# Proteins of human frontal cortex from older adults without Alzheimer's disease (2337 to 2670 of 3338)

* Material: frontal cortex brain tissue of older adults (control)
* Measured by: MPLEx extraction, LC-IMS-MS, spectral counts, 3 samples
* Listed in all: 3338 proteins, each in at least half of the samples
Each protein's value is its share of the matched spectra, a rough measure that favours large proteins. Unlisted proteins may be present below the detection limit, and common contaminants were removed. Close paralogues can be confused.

| rank | gene | abundance (ppm) | found in |
| --- | --- | --- | --- |
| 2337 | DDOST | 60 | 3/3 |
| 2338 | DDI2 | 60 | 3/3 |
| 2339 | MOXD1 | 60 | 3/3 |
| 2340 | ARHGEF11 | 60 | 3/3 |
| 2341 | EDC4 | 59 | 2/3 |
| 2342 | LNPK | 59 | 2/3 |
| 2343 | ARMCX3 | 59 | 3/3 |
| 2344 | OTUD7B | 59 | 3/3 |
| 2345 | FDX2 | 59 | 3/3 |
| 2346 | NPTX2 | 59 | 3/3 |
| 2347 | PPID | 59 | 3/3 |
| 2348 | UBAC1 | 59 | 3/3 |
| 2349 | SPAST | 59 | 3/3 |
| 2350 | RAB23 | 59 | 3/3 |
| 2351 | SUMF2 | 59 | 3/3 |
| 2352 | CACNA1E | 59 | 3/3 |
| 2353 | DPM1 | 59 | 3/3 |
| 2354 | EPDR1 | 59 | 3/3 |
| 2355 | STXBP6 | 59 | 3/3 |
| 2356 | CPNE8 | 59 | 3/3 |
| 2357 | RDH11 | 59 | 3/3 |
| 2358 | HERC1 | 59 | 3/3 |
| 2359 | CMC2_HUMAN | 59 | 3/3 |
| 2360 | PLAA | 59 | 3/3 |
| 2361 | UFD1 | 59 | 3/3 |
| 2362 | TRIM36 | 59 | 3/3 |
| 2363 | DCTN6 | 59 | 3/3 |
| 2364 | ITFG1 | 59 | 3/3 |
| 2365 | CHCHD6 | 59 | 3/3 |
| 2366 | BROX | 59 | 3/3 |
| 2367 | RPS13 | 59 | 3/3 |
| 2368 | TMEM132A | 59 | 3/3 |
| 2369 | OPALIN | 59 | 3/3 |
| 2370 | NDUFB5 | 59 | 3/3 |
| 2371 | ATP5F1EP2/ATP5F1E | 59 | 3/3 |
| 2372 | NPC2 | 59 | 3/3 |
| 2373 | SLC8A1 | 59 | 3/3 |
| 2374 | ACY1 | 59 | 3/3 |
| 2375 | CACNB1 | 59 | 3/3 |
| 2376 | IDS | 59 | 3/3 |
| 2377 | HSPB6 | 59 | 3/3 |
| 2378 | SCN3B | 59 | 3/3 |
| 2379 | COA3 | 59 | 3/3 |
| 2380 | TOMM22 | 59 | 3/3 |
| 2381 | KLC4 | 59 | 3/3 |
| 2382 | RASGRF1 | 59 | 3/3 |
| 2383 | GID8 | 59 | 3/3 |
| 2384 | SF3A1 | 59 | 3/3 |
| 2385 | BCAS1 | 59 | 3/3 |
| 2386 | SERPING1 | 59 | 3/3 |
| 2387 | SH3BGRL2 | 59 | 3/3 |
| 2388 | ARHGDIB | 59 | 3/3 |
| 2389 | GTF2I | 59 | 3/3 |
| 2390 | NTRK3 | 59 | 3/3 |
| 2391 | TK2 | 59 | 3/3 |
| 2392 | ATAT1 | 59 | 3/3 |
| 2393 | PRKAR1B | 59 | 3/3 |
| 2394 | UAP1 | 59 | 3/3 |
| 2395 | CYB5R2 | 59 | 3/3 |
| 2396 | SCRIB | 59 | 3/3 |
| 2397 | COPS7B | 59 | 3/3 |
| 2398 | SHFL | 59 | 3/3 |
| 2399 | WASHC4 | 59 | 3/3 |
| 2400 | DLGAP3 | 59 | 3/3 |
| 2401 | PTBP1 | 59 | 2/3 |
| 2402 | MKL2_HUMAN | 59 | 2/3 |
| 2403 | DGKG | 59 | 3/3 |
| 2404 | DIRAS1 | 59 | 3/3 |
| 2405 | EARS2 | 59 | 3/3 |
| 2406 | PKIA | 59 | 3/3 |
| 2407 | KCMF1 | 59 | 3/3 |
| 2408 | RPE | 59 | 3/3 |
| 2409 | APOB | 59 | 3/3 |
| 2410 | EIF4G3 | 59 | 3/3 |
| 2411 | TIMM9 | 59 | 3/3 |
| 2412 | ANP32B | 59 | 3/3 |
| 2413 | GABRG2 | 59 | 3/3 |
| 2414 | MRPL41 | 59 | 3/3 |
| 2415 | TRAPPC3 | 59 | 3/3 |
| 2416 | RPL21 | 59 | 3/3 |
| 2417 | NRBF2 | 59 | 3/3 |
| 2418 | RFTN1 | 59 | 3/3 |
| 2419 | IBA57 | 59 | 3/3 |
| 2420 | ABCE1 | 59 | 3/3 |
| 2421 | CDKN1B | 59 | 3/3 |
| 2422 | CLPTM1 | 59 | 3/3 |
| 2423 | KIAA1217 | 59 | 3/3 |
| 2424 | FERRY3 | 59 | 3/3 |
| 2425 | BECN1 | 59 | 3/3 |
| 2426 | NDUFC2 | 59 | 3/3 |
| 2427 | HDDC2 | 59 | 3/3 |
| 2428 | GON7 | 59 | 3/3 |
| 2429 | SNAP29 | 59 | 3/3 |
| 2430 | CHMP7 | 59 | 3/3 |
| 2431 | BTN3A3 | 59 | 3/3 |
| 2432 | GLTP | 59 | 3/3 |
| 2433 | NPY | 59 | 3/3 |
| 2434 | ARMC8 | 59 | 3/3 |
| 2435 | CFAP36 | 59 | 3/3 |
| 2436 | AMPD2 | 59 | 3/3 |
| 2437 | NRN1 | 59 | 3/3 |
| 2438 | CELF4 | 59 | 3/3 |
| 2439 | TTYH3 | 59 | 3/3 |
| 2440 | TMED4/TMED9 | 59 | 3/3 |
| 2441 | RIC8A | 59 | 3/3 |
| 2442 | PDF | 59 | 3/3 |
| 2443 | VPS37B | 59 | 3/3 |
| 2444 | MIGA1 | 59 | 3/3 |
| 2445 | MFSD6 | 59 | 3/3 |
| 2446 | RABGGTB | 59 | 3/3 |
| 2447 | RDH14 | 59 | 3/3 |
| 2448 | NDUFAF4 | 59 | 3/3 |
| 2449 | PITPNM3 | 59 | 3/3 |
| 2450 | WIPF3 | 59 | 3/3 |
| 2451 | HNMT | 59 | 3/3 |
| 2452 | FAM169A | 59 | 3/3 |
| 2453 | FAH | 59 | 3/3 |
| 2454 | HSPA6 | 59 | 3/3 |
| 2455 | PPP2R1B | 59 | 3/3 |
| 2456 | RAB5B | 59 | 3/3 |
| 2457 | RPL11 | 59 | 3/3 |
| 2458 | NDUFB3 | 59 | 3/3 |
| 2459 | LGALS3BP | 59 | 3/3 |
| 2460 | DPY30 | 59 | 3/3 |
| 2461 | APOOL | 59 | 3/3 |
| 2462 | CYB5A | 59 | 3/3 |
| 2463 | ATP6AP2 | 59 | 3/3 |
| 2464 | DDRGK1 | 59 | 3/3 |
| 2465 | CSNK1D | 59 | 3/3 |
| 2466 | OSTF1 | 59 | 3/3 |
| 2467 | BPGM | 59 | 3/3 |
| 2468 | COPG2 | 59 | 3/3 |
| 2469 | CNBP | 59 | 3/3 |
| 2470 | TGM2 | 59 | 3/3 |
| 2471 | D2HGDH | 59 | 3/3 |
| 2472 | TNC | 59 | 3/3 |
| 2473 | BSDC1 | 59 | 3/3 |
| 2474 | STK38L | 59 | 2/3 |
| 2475 | GSTM4 | 59 | 3/3 |
| 2476 | BLMH | 59 | 3/3 |
| 2477 | COMMD4 | 58 | 3/3 |
| 2478 | SNU13 | 58 | 3/3 |
| 2479 | SNX6 | 58 | 3/3 |
| 2480 | LCMT1 | 58 | 3/3 |
| 2481 | HDHD5 | 58 | 3/3 |
| 2482 | REPS2 | 58 | 3/3 |
| 2483 | WASHC5 | 58 | 3/3 |
| 2484 | DDX19A/DDX19B | 58 | 3/3 |
| 2485 | CA8 | 58 | 3/3 |
| 2486 | SNX27 | 58 | 3/3 |
| 2487 | AKT3 | 58 | 3/3 |
| 2488 | BCKDK | 58 | 3/3 |
| 2489 | DIABLO | 58 | 3/3 |
| 2490 | EIF2S2 | 58 | 3/3 |
| 2491 | SDHD | 58 | 3/3 |
| 2492 | CNTNAP5 | 58 | 3/3 |
| 2493 | NOLC1 | 58 | 3/3 |
| 2494 | CPSF6 | 58 | 3/3 |
| 2495 | TRNT1 | 58 | 3/3 |
| 2496 | PEF1 | 58 | 3/3 |
| 2497 | FTO | 58 | 3/3 |
| 2498 | SERPINB11 | 58 | 3/3 |
| 2499 | S100A16 | 58 | 3/3 |
| 2500 | PACSIN2 | 58 | 3/3 |
| 2501 | GMPPB | 58 | 3/3 |
| 2502 | AIDA | 58 | 3/3 |
| 2503 | SRSF2 | 58 | 3/3 |
| 2504 | COL6A2 | 58 | 3/3 |
| 2505 | CARM1 | 58 | 3/3 |
| 2506 | MPP7 | 58 | 3/3 |
| 2507 | TXNDC5 | 58 | 3/3 |
| 2508 | NUCKS1 | 58 | 2/3 |
| 2509 | TPM2 | 58 | 2/3 |
| 2510 | CACNB4 | 52 | 2/3 |
| 2511 | EIF1 | 52 | 2/3 |
| 2512 | PPP2R2C | 51 | 2/3 |
| 2513 | TNS3 | 51 | 2/3 |
| 2514 | RFK | 51 | 2/3 |
| 2515 | NSUN2 | 51 | 2/3 |
| 2516 | YARS2 | 51 | 2/3 |
| 2517 | TUBA4B | 51 | 3/3 |
| 2518 | SAMHD1 | 51 | 3/3 |
| 2519 | NRBP2 | 51 | 3/3 |
| 2520 | FBXL18 | 51 | 3/3 |
| 2521 | NDUFAF7 | 51 | 3/3 |
| 2522 | TAOK1 | 51 | 3/3 |
| 2523 | C2CD5 | 51 | 3/3 |
| 2524 | CAMSAP1 | 51 | 3/3 |
| 2525 | ATL2 | 51 | 3/3 |
| 2526 | GSPT2 | 51 | 3/3 |
| 2527 | H2AC4/H2AC25 | 51 | 2/3 |
| 2528 | NELL2 | 51 | 2/3 |
| 2529 | LMBRD2 | 51 | 2/3 |
| 2530 | PCDHGC5 | 51 | 2/3 |
| 2531 | RAPH1 | 51 | 2/3 |
| 2532 | ABCB7 | 51 | 2/3 |
| 2533 | MSRA | 51 | 2/3 |
| 2534 | DENND4B | 51 | 2/3 |
| 2535 | SLC17A6 | 51 | 2/3 |
| 2536 | ADSL | 51 | 3/3 |
| 2537 | MTMR12 | 51 | 3/3 |
| 2538 | CALCOCO1 | 51 | 3/3 |
| 2539 | BCS1L | 51 | 3/3 |
| 2540 | PIK3R4 | 51 | 3/3 |
| 2541 | FBXL15 | 51 | 3/3 |
| 2542 | PCK2 | 51 | 3/3 |
| 2543 | KIFBP | 51 | 3/3 |
| 2544 | RIMS3 | 51 | 3/3 |
| 2545 | RASA1 | 51 | 3/3 |
| 2546 | SLC39A10 | 51 | 3/3 |
| 2547 | LUC7L2 | 51 | 3/3 |
| 2548 | TMEM43 | 51 | 3/3 |
| 2549 | TBC1D17 | 51 | 3/3 |
| 2550 | PICK1 | 51 | 3/3 |
| 2551 | PRKAB1 | 51 | 3/3 |
| 2552 | SHISA7 | 51 | 3/3 |
| 2553 | ABCF1 | 51 | 3/3 |
| 2554 | SDHC | 51 | 3/3 |
| 2555 | EHBP1 | 51 | 3/3 |
| 2556 | ATXN2L | 51 | 3/3 |
| 2557 | PPIL1 | 51 | 3/3 |
| 2558 | GYS1 | 51 | 3/3 |
| 2559 | ARFIP2 | 51 | 3/3 |
| 2560 | RPS15A | 51 | 3/3 |
| 2561 | USP24 | 51 | 3/3 |
| 2562 | ARMC10 | 51 | 3/3 |
| 2563 | POLR2I | 51 | 3/3 |
| 2564 | EFR3B | 51 | 2/3 |
| 2565 | ANXA4 | 51 | 2/3 |
| 2566 | PAIP1 | 51 | 2/3 |
| 2567 | TIAM2 | 51 | 3/3 |
| 2568 | P2RX7 | 51 | 3/3 |
| 2569 | CARMIL1 | 51 | 3/3 |
| 2570 | RPL8 | 51 | 3/3 |
| 2571 | MEST | 51 | 3/3 |
| 2572 | MON2 | 51 | 3/3 |
| 2573 | SRP54 | 51 | 3/3 |
| 2574 | GMPPA | 51 | 3/3 |
| 2575 | EPN2 | 51 | 3/3 |
| 2576 | MRPS22 | 51 | 3/3 |
| 2577 | KIFAP3 | 51 | 3/3 |
| 2578 | DDHD1 | 51 | 3/3 |
| 2579 | MTMR9 | 51 | 3/3 |
| 2580 | MICAL3 | 51 | 3/3 |
| 2581 | DESI1 | 51 | 3/3 |
| 2582 | PDP1 | 51 | 3/3 |
| 2583 | GDPD1 | 51 | 3/3 |
| 2584 | PLXNC1 | 51 | 3/3 |
| 2585 | GNB3 | 51 | 3/3 |
| 2586 | TMEM256 | 51 | 3/3 |
| 2587 | YES1 | 51 | 3/3 |
| 2588 | MRPS23 | 51 | 3/3 |
| 2589 | TMX2 | 51 | 3/3 |
| 2590 | TMX3 | 51 | 3/3 |
| 2591 | SHROOM2 | 51 | 3/3 |
| 2592 | RPS28 | 51 | 3/3 |
| 2593 | ATP9A | 51 | 3/3 |
| 2594 | EIF2B3 | 51 | 3/3 |
| 2595 | MAP4K4 | 51 | 3/3 |
| 2596 | CAV1 | 51 | 3/3 |
| 2597 | MRPL50 | 51 | 3/3 |
| 2598 | CPSF7 | 51 | 3/3 |
| 2599 | PXK | 51 | 3/3 |
| 2600 | ANLN | 51 | 3/3 |
| 2601 | DAAM1 | 51 | 3/3 |
| 2602 | SIAE | 51 | 3/3 |
| 2603 | GNG7 | 51 | 3/3 |
| 2604 | PDCD10 | 51 | 3/3 |
| 2605 | UBE2D4 | 51 | 3/3 |
| 2606 | NACAD | 51 | 3/3 |
| 2607 | TECPR1 | 51 | 3/3 |
| 2608 | MACROD1 | 51 | 3/3 |
| 2609 | CRELD1 | 51 | 3/3 |
| 2610 | WDR20 | 51 | 3/3 |
| 2611 | FCSK | 51 | 3/3 |
| 2612 | PANX1 | 51 | 3/3 |
| 2613 | TLDC1_HUMAN | 51 | 3/3 |
| 2614 | RBM3 | 51 | 3/3 |
| 2615 | PFDN4 | 51 | 3/3 |
| 2616 | RBBP7 | 51 | 3/3 |
| 2617 | LAMTOR2 | 51 | 3/3 |
| 2618 | SNRPD1 | 51 | 3/3 |
| 2619 | LYRM7 | 51 | 3/3 |
| 2620 | EIF4A3 | 51 | 3/3 |
| 2621 | BCAT2 | 51 | 3/3 |
| 2622 | VAMP1 | 51 | 3/3 |
| 2623 | TAB1 | 51 | 3/3 |
| 2624 | ENPP4 | 51 | 3/3 |
| 2625 | HMGN2 | 51 | 3/3 |
| 2626 | CFB | 51 | 3/3 |
| 2627 | GABRA1 | 51 | 3/3 |
| 2628 | SLC9A6 | 51 | 3/3 |
| 2629 | FAM131B | 51 | 3/3 |
| 2630 | JUP | 51 | 3/3 |
| 2631 | ICA1 | 51 | 2/3 |
| 2632 | TGFB1I1 | 51 | 2/3 |
| 2633 | NME3 | 50 | 3/3 |
| 2634 | BAG5 | 50 | 3/3 |
| 2635 | TIMM8A | 50 | 3/3 |
| 2636 | UBE3C | 50 | 3/3 |
| 2637 | NISCH | 50 | 3/3 |
| 2638 | APOC3 | 50 | 3/3 |
| 2639 | NAPEPLD | 50 | 3/3 |
| 2640 | RAB15 | 50 | 3/3 |
| 2641 | PMM1 | 50 | 3/3 |
| 2642 | SETD7 | 50 | 3/3 |
| 2643 | PACS2 | 50 | 3/3 |
| 2644 | CPLX3 | 50 | 3/3 |
| 2645 | RPTOR | 50 | 3/3 |
| 2646 | AIFM3 | 50 | 3/3 |
| 2647 | RBBP4 | 50 | 3/3 |
| 2648 | BOLA2 | 50 | 3/3 |
| 2649 | GAD1 | 50 | 3/3 |
| 2650 | TRAPPC5 | 50 | 3/3 |
| 2651 | FXR1 | 50 | 3/3 |
| 2652 | RTN4RL2 | 50 | 3/3 |
| 2653 | LRRC4B | 50 | 3/3 |
| 2654 | MRPL44 | 50 | 3/3 |
| 2655 | NAP1L5 | 50 | 3/3 |
| 2656 | RAB4A | 50 | 3/3 |
| 2657 | EEF1E1 | 50 | 3/3 |
| 2658 | PPP1R2 | 50 | 3/3 |
| 2659 | GM2A | 50 | 3/3 |
| 2660 | ADA | 50 | 3/3 |
| 2661 | GNAI3 | 50 | 3/3 |
| 2662 | LMAN2 | 50 | 3/3 |
| 2663 | CLIC1 | 50 | 3/3 |
| 2664 | GMPR2 | 50 | 2/3 |
| 2665 | C2CD4C | 50 | 2/3 |
| 2666 | DMXL1 | 50 | 2/3 |
| 2667 | RPL18A | 50 | 2/3 |
| 2668 | METTL26 | 50 | 2/3 |
| 2669 | SIRT3 | 50 | 2/3 |
| 2670 | KNG1 | 50 | 2/3 |